== asnB (Asparagine synthetase [glutamine-hydrolyzing] 1), Bacillus subtilis ==

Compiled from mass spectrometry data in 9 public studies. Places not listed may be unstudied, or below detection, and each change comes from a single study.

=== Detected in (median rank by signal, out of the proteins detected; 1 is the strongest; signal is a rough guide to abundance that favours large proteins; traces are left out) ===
  cultured cells	rank 170 of 1700 (6 studies, 98 to 380)
  pellicle biofilm	rank 250 of 2500 (1 study)
  spores and germinating cells	rank 710 of 1500 (1 study)

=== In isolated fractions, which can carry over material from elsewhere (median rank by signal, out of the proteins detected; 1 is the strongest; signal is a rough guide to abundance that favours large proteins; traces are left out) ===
  cultured cells, soluble fraction	rank 320 of 1700 (1 study)
  cultured cells, culture medium	rank 300 of 1300 (1 study)

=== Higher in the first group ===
  ymcA deletion vs wild type, before heat shock — Bacillus subtilis cultures grown in LB medium at 37 °C — 1.6-fold (n=3)
  ymcA deletion vs wild type, 60 min after shift to 54 °C — Bacillus subtilis cultures grown in LB medium at 37 °C — 1.7-fold (n=3)
  ymcA deletion vs wild type, late exponential phase — Bacillus subtilis 168 cells grown in LB — 1.9-fold (n=4)
  ymcA deletion vs (p)ppGpp0 parent, late exponential phase — Bacillus subtilis 168 cells grown in LB — 1.7-fold (n=4)

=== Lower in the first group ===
  3% ethanol (60 min) vs untreated — Bacillus subtilis PY79 wild-type cells — 1.6-fold (n=3)
  3% ethanol (60 min) vs untreated, in stressosome deletion strain — Bacillus subtilis PY79 cells with clean deletion of rsbRA-rsbS and all other stressosome components — 2-fold (n=3)
  3% ethanol (60 min) vs untreated, in rsbRA/rsbS stop-codon strain — Bacillus subtilis PY79 cells with stop codons in rsbRA and rsbS and deletion of other stressosome components — 3-fold (n=3)
  transition phase vs late exponential phase, wild type — Bacillus subtilis 168 cells grown in LB — 1.6-fold (n=4)
  transition phase vs late exponential phase, ymcA deletion — Bacillus subtilis 168 cells grown in LB — 1.8-fold (n=4)
  transition phase vs late exponential phase, (p)ppGpp0 mutant — Bacillus subtilis 168 cells grown in LB — 1.7-fold (n=4)
  20 h vs 8 h of biofilm growth — pellicle biofilm of Bacillus subtilis NCIB 3610 — 1.6-fold (n=3)
  32 h vs 8 h of biofilm growth — pellicle biofilm of Bacillus subtilis NCIB 3610 — 2.1-fold (n=3)